== Oryctolagus cuniculus HIBCH (3-hydroxyisobutyryl-CoA hydrolase, mitochondrial) ==

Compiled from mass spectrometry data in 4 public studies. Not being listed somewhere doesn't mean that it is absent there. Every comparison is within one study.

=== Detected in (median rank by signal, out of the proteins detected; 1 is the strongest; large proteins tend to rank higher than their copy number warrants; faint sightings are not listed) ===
• heart left ventricle [no. 180 of 4300 (1 study)]
• liver [no. 390 of 800 (3 studies, 350 to 520)]
• liver (Oryctolagus cuniculus with Rabbit haemorrhagic disease virus) [no. 640 of 1200 (1 study)]